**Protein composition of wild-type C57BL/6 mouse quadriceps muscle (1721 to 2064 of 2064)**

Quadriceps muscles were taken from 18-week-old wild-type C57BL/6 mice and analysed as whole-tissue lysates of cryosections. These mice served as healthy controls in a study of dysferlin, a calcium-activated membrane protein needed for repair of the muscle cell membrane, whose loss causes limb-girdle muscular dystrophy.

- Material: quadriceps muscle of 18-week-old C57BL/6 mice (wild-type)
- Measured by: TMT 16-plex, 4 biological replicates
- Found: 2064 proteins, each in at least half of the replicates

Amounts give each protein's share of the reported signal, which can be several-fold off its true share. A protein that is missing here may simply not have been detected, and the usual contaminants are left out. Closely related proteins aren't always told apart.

| gene | amount (ppm) | seen in |
| --- | --- | --- |
| Sh3bgrl | 19 | 4/4 |
| Nmnat3 | 19 | 4/4 |
| Prg2 | 19 | 4/4 |
| Nucks1 | 18 | 4/4 |
| Mien1 | 18 | 4/4 |
| Ppic | 18 | 4/4 |
| Mrpl15 | 18 | 4/4 |
| Samhd1 | 18 | 4/4 |
| Chchd2 | 18 | 4/4 |
| Flad1 | 18 | 4/4 |
| Fem1aa | 18 | 4/4 |
| Cfb | 18 | 4/4 |
| Tsc22d3 | 18 | 4/4 |
| Ssr3 | 18 | 4/4 |
| Ufsp2 | 18 | 4/4 |
| Maip1 | 18 | 4/4 |
| Tpd52l2 | 18 | 4/4 |
| Hook3 | 18 | 4/4 |
| Vps4a | 18 | 4/4 |
| Gpx7 | 18 | 4/4 |
| Sec23ip | 18 | 4/4 |
| Cenpf | 17 | 4/4 |
| Erh | 17 | 4/4 |
| Pdk1 | 17 | 4/4 |
| Spcs2 | 17 | 4/4 |
| Lrrc47 | 17 | 4/4 |
| Crkl | 17 | 4/4 |
| Clec3b | 17 | 4/4 |
| Psmb3 | 17 | 4/4 |
| Stk24/Stk26 | 17 | 4/4 |
| Chmp1a | 17 | 4/4 |
| Dhx9 | 17 | 4/4 |
| Mrps28 | 17 | 4/4 |
| Enoph1 | 17 | 4/4 |
| Mrps27 | 17 | 4/4 |
| Ppp1r14c | 17 | 4/4 |
| Cisd2 | 17 | 4/4 |
| Mob1a/Mob1b | 17 | 4/4 |
| Dnajc19 | 17 | 4/4 |
| Pcnt | 17 | 4/4 |
| Ncln | 17 | 4/4 |
| Serpinf2 | 17 | 4/4 |
| Sdf2 | 17 | 4/4 |
| Dnajc8 | 17 | 4/4 |
| Nucb1 | 16 | 4/4 |
| H1-1 | 16 | 4/4 |
| S100a4 | 16 | 4/4 |
| Slc44a2 | 16 | 4/4 |
| Tmod3 | 16 | 4/4 |
| Exoc7 | 16 | 4/4 |
| Pym1 | 16 | 4/4 |
| Mrps31 | 16 | 4/4 |
| Abcf3 | 16 | 4/4 |
| Drg1 | 16 | 4/4 |
| Nudt3 | 16 | 4/4 |
| Celf1 | 16 | 4/4 |
| Sema3c | 16 | 4/4 |
| Oxnad1 | 16 | 4/4 |
| Apoc1 | 16 | 4/4 |
| Lman2 | 16 | 4/4 |
| Ccdc124 | 16 | 4/4 |
| Add1 | 16 | 4/4 |
| Ube2r2 | 16 | 4/4 |
| Huwe1 | 16 | 4/4 |
| Arhgdib | 16 | 4/4 |
| Ighg3 | 16 | 4/4 |
| Rock1 | 16 | 4/4 |
| Pex19 | 16 | 4/4 |
| Memo1 | 16 | 4/4 |
| Fubp1 | 15 | 4/4 |
| Hnrnpa0 | 15 | 4/4 |
| Rbm8a | 15 | 4/4 |
| Khsrp | 15 | 4/4 |
| Mrc1 | 15 | 4/4 |
| Mecp2 | 15 | 4/4 |
| Luc7l2/Luc7l | 15 | 4/4 |
| Tceal5 | 15 | 4/4 |
| Hm13 | 15 | 4/4 |
| Tbx15/Tbx18 | 15 | 4/4 |
| Acox1 | 15 | 4/4 |
| Trim16 | 15 | 4/4 |
| Fxr2 | 15 | 4/4 |
| Prnp | 15 | 4/4 |
| Cotl1 | 15 | 4/4 |
| Tmed5 | 15 | 4/4 |
| Pabpc1 | 15 | 4/4 |
| Tmco1 | 15 | 4/4 |
| Atp6v1f | 15 | 4/4 |
| Slc25a22 | 15 | 4/4 |
| Uqcc2 | 15 | 4/4 |
| Rap2a/Rap2c/Rap2b | 15 | 4/4 |
| Drg2 | 15 | 4/4 |
| Ado | 15 | 4/4 |
| Reep1 | 15 | 4/4 |
| Coro1c | 14 | 4/4 |
| Rwdd1 | 14 | 4/4 |
| Lpp | 14 | 4/4 |
| Larp1 | 14 | 4/4 |
| H2-D1/H2-Q8/H2-Q7/… | 14 | 4/4 |
| Snx27 | 14 | 4/4 |
| Vps13a | 14 | 4/4 |
| Pcyt1a/Pcyt1b | 14 | 4/4 |
| Prpf19 | 14 | 4/4 |
| Itih3 | 14 | 4/4 |
| Pdxk | 14 | 4/4 |
| Hjurp | 14 | 4/4 |
| Fam114a2 | 14 | 4/4 |
| Apoh | 14 | 4/4 |
| Usp24 | 14 | 4/4 |
| Tsn | 14 | 4/4 |
| Lpin1 | 14 | 4/4 |
| Cfap45 | 14 | 4/4 |
| Sec63 | 14 | 4/4 |
| Mfn1 | 14 | 4/4 |
| Tollip | 14 | 4/4 |
| Entpd2 | 14 | 4/4 |
| Ruvbl2 | 14 | 4/4 |
| Cpe | 14 | 4/4 |
| Bcam | 14 | 4/4 |
| H2bc26/H2bu2/H2bc21 | 13 | 4/4 |
| Cfh | 13 | 4/4 |
| Vamp3/Vamp2 | 13 | 4/4 |
| Slc16a1 | 13 | 4/4 |
| Txndc17 | 13 | 4/4 |
| Pdk4 | 13 | 4/4 |
| Polr2m | 13 | 4/4 |
| Gpc1 | 13 | 4/4 |
| Hspa2 | 13 | 4/4 |
| Lamp2 | 13 | 4/4 |
| Xpo7 | 13 | 4/4 |
| Eps15 | 13 | 4/4 |
| Phykpl | 13 | 4/4 |
| Clptm1 | 13 | 4/4 |
| Neu2 | 13 | 4/4 |
| Snf8 | 13 | 4/4 |
| Lypla2 | 13 | 4/4 |
| S100a13 | 13 | 4/4 |
| Sec31b | 13 | 4/4 |
| Serpine2 | 13 | 4/4 |
| Csnk2b | 13 | 4/4 |
| Rap1gds1 | 13 | 4/4 |
| Mrps9 | 13 | 4/4 |
| Ociad2 | 13 | 4/4 |
| Osbpl1a | 12 | 4/4 |
| Xpnpep1 | 12 | 4/4 |
| Mtch1 | 12 | 4/4 |
| Lpcat3 | 12 | 4/4 |
| Efhd2/Efhd1 | 12 | 4/4 |
| Pecr | 12 | 4/4 |
| Nudcd2 | 12 | 4/4 |
| Ndufaf3 | 12 | 4/4 |
| Atp6v1c1 | 12 | 4/4 |
| Man2a2 | 12 | 4/4 |
| Pigs/Dhx58 | 12 | 4/4 |
| Safb/Safb2 | 12 | 4/4 |
| H2ac21 | 12 | 4/4 |
| Syap1 | 12 | 4/4 |
| Ndufab1 | 12 | 4/4 |
| Pcnp | 12 | 4/4 |
| Tmem143 | 12 | 4/4 |
| Nif3l1 | 12 | 4/4 |
| Dohh | 12 | 4/4 |
| Hspa12b | 12 | 4/4 |
| Apex1 | 12 | 4/4 |
| Clpb | 12 | 4/4 |
| Etf1 | 12 | 4/4 |
| Tbc1d1 | 12 | 4/4 |
| Prmt5 | 12 | 4/4 |
| Dpysl3 | 12 | 4/4 |
| Nhlrc1 | 12 | 4/4 |
| Nudt4/Nudt11/Nudt10 | 11 | 4/4 |
| Acad10 | 11 | 4/4 |
| Sf3b1 | 11 | 4/4 |
| Ganab | 11 | 4/4 |
| Wnk3 | 11 | 4/4 |
| Ank2 | 11 | 4/4 |
| Abhd12 | 11 | 4/4 |
| Msi2 | 11 | 4/4 |
| Svs4 | 11 | 3/4 |
| Tstd3 | 11 | 4/4 |
| Pfdn4 | 11 | 4/4 |
| Dhrs1 | 11 | 4/4 |
| Acad11 | 11 | 4/4 |
| Pygb | 11 | 4/4 |
| Sf3b2 | 11 | 4/4 |
| Rab21 | 11 | 4/4 |
| Pnpt1 | 11 | 4/4 |
| Srsf6/Srsf4 | 11 | 4/4 |
| Dnaja1 | 10 | 4/4 |
| Pam16 | 10 | 4/4 |
| Acat2 | 10 | 4/4 |
| Map3k20 | 10 | 4/4 |
| Ppcs | 10 | 4/4 |
| Ddah2 | 10 | 4/4 |
| Limch1 | 10 | 4/4 |
| Tenm4 | 10 | 4/4 |
| Adprhl1 | 10 | 4/4 |
| Dap3 | 10 | 4/4 |
| Ubr3 | 10 | 4/4 |
| Tmed1 | 10 | 4/4 |
| Mrpl50 | 10 | 4/4 |
| Pelo | 10 | 4/4 |
| Lrrc57 | 10 | 4/4 |
| Hmbs | 10 | 4/4 |
| Mrps26 | 10 | 4/4 |
| Myl4 | 10 | 4/4 |
| Ei24 | 9.9 | 4/4 |
| Thtpa | 9.9 | 4/4 |
| Dad1 | 9.9 | 4/4 |
| Alad | 9.7 | 4/4 |
| Nptn | 9.6 | 4/4 |
| Pdcd6 | 9.6 | 4/4 |
| Cnn3 | 9.6 | 4/4 |
| Dnajb12 | 9.6 | 4/4 |
| Mlycd | 9.5 | 4/4 |
| Faf1 | 9.5 | 4/4 |
| Bzw1 | 9.5 | 4/4 |
| Dhrs7 | 9.4 | 4/4 |
| Dcaf8 | 9.3 | 4/4 |
| Lgals3 | 9.3 | 4/4 |
| Sarnp | 9.3 | 4/4 |
| Tom1 | 9.2 | 4/4 |
| Erap1 | 9.2 | 4/4 |
| Rhog | 9.2 | 4/4 |
| Thrap3 | 9.1 | 4/4 |
| Smap | 9.1 | 4/4 |
| Sirt5 | 9 | 4/4 |
| Vps26a | 9 | 4/4 |
| Rab35 | 9 | 4/4 |
| Rpl32 | 9 | 4/4 |
| Usp2 | 8.9 | 4/4 |
| Ccdc6 | 8.8 | 4/4 |
| Itih1 | 8.8 | 4/4 |
| Lsmem2 | 8.8 | 4/4 |
| Plpp7 | 8.7 | 4/4 |
| Mapk9 | 8.4 | 4/4 |
| Abra | 8.4 | 4/4 |
| Hnmt | 8.4 | 4/4 |
| Spart | 8.3 | 4/4 |
| Srsf2 | 8.3 | 4/4 |
| Ptcd3 | 8.3 | 4/4 |
| Gosr2 | 8.2 | 4/4 |
| Igfbp5 | 8.2 | 4/4 |
| Rilp | 8.1 | 4/4 |
| Mrps35 | 8.1 | 4/4 |
| Sec11a | 8 | 4/4 |
| Slc2a4 | 8 | 4/4 |
| Tfrc | 7.8 | 4/4 |
| Rpl37 | 7.7 | 4/4 |
| Mrps30 | 7.7 | 4/4 |
| Pip4k2b | 7.7 | 4/4 |
| Filip1 | 7.6 | 4/4 |
| Clasp1 | 7.6 | 4/4 |
| Ubqln4 | 7.5 | 4/4 |
| Trappc3 | 7.5 | 4/4 |
| Hsdl1 | 7.5 | 4/4 |
| Col2a1 | 7.5 | 4/4 |
| Mrpl4 | 7.4 | 4/4 |
| Gstm4 | 7.3 | 4/4 |
| Pea15 | 7.3 | 4/4 |
| Optn | 7.2 | 4/4 |
| Snx6 | 7.2 | 4/4 |
| Stx12 | 7.2 | 4/4 |
| Hectd1 | 7.1 | 4/4 |
| Adck1 | 6.9 | 4/4 |
| Comt | 6.9 | 4/4 |
| Ate1 | 6.9 | 4/4 |
| Trim28 | 6.8 | 4/4 |
| CEFIP | 6.8 | 4/4 |
| Snrpg | 6.7 | 4/4 |
| Rragd/Rragc | 6.6 | 4/4 |
| Mrps34 | 6.5 | 4/4 |
| Tom1l2 | 6.2 | 4/4 |
| Amy1/Amy2a5 | 6.2 | 4/4 |
| Timm23 | 6.1 | 4/4 |
| C4b | 6.1 | 4/4 |
| Creg1 | 6.1 | 4/4 |
| Mtres1 | 6 | 4/4 |
| Lrrfip1 | 6 | 4/4 |
| Itsn1 | 5.8 | 4/4 |
| Gaa | 5.7 | 4/4 |
| Flii | 5.6 | 4/4 |
| Tmx1 | 5.5 | 4/4 |
| Mrps5 | 5.4 | 4/4 |
| Srsf7 | 5.3 | 4/4 |
| Rcn3 | 5.2 | 4/4 |
| Usp13 | 5 | 4/4 |
| Lmod2 | 4.8 | 4/4 |
| Psip1 | 4.8 | 4/4 |
| C2cd2 | 4.8 | 4/4 |
| Aip | 4.8 | 4/4 |
| Dnajc10 | 4.6 | 4/4 |
| Prc1 | 4.5 | 4/4 |
| Ptms | 4.5 | 4/4 |
| Tinagl1 | 4.5 | 4/4 |
| Dnajc7 | 4.2 | 4/4 |
| Lrp1 | 4.1 | 4/4 |
| Mybbp1a | 4 | 4/4 |
| Srp68 | 4 | 4/4 |
| Atxn2 | 4 | 4/4 |
| Sorbs3 | 3.9 | 4/4 |
| Mia3 | 3.8 | 4/4 |
| Ddrgk1 | 3.7 | 4/4 |
| Sord | 3.7 | 4/4 |
| Stk38l | 3.6 | 4/4 |
| Fnta | 3.6 | 4/4 |
| Tra2b | 3.6 | 4/4 |
| Purb | 3.6 | 4/4 |
| Tmem126a | 3.6 | 4/4 |
| Sbds | 3.5 | 4/4 |
| Ccdc146 | 3.5 | 4/4 |
| Mrps10 | 3.4 | 4/4 |
| Ptbp1 | 3.4 | 4/4 |
| Trim54/Trim55 | 3.4 | 4/4 |
| Slk | 3.4 | 4/4 |
| Atp6v1g1 | 3.3 | 4/4 |
| Tpr | 3.3 | 4/4 |
| Rb1cc1 | 3.2 | 4/4 |
| Dazap1 | 3.2 | 4/4 |
| Ermp1 | 3.1 | 4/4 |
| Mfn2 | 3 | 4/4 |
| Fn3k | 3 | 4/4 |
| Use1 | 3 | 4/4 |
| Ppp1r12a | 2.9 | 4/4 |
| Cox14 | 2.9 | 4/4 |
| Nub1 | 2.7 | 4/4 |
| Hp | 2.6 | 4/4 |
| Ldhd | 2.6 | 4/4 |
| Hdhd5 | 2.4 | 4/4 |
| Arih2 | 2.2 | 4/4 |
| Ube2f | 2 | 4/4 |
| Coro1b | 2 | 4/4 |
| Srsf5 | 1.9 | 4/4 |
| Col22a1 | 1.9 | 4/4 |
| Ccdc51 | 1.7 | 4/4 |
| Slc4a1 | 1.7 | 4/4 |
| Crbn | 1.5 | 4/4 |
| Smim26 | 1.2 | 4/4 |
| Sco1 | 1.2 | 4/4 |
| Copb1 | 1.1 | 4/4 |
| Igbp1/Igbp1b | 0.97 | 4/4 |
| Gbp2/Gbp1 | 0.88 | 4/4 |
| Mcam | 0.84 | 4/4 |
| Nrdc | 0.41 | 4/4 |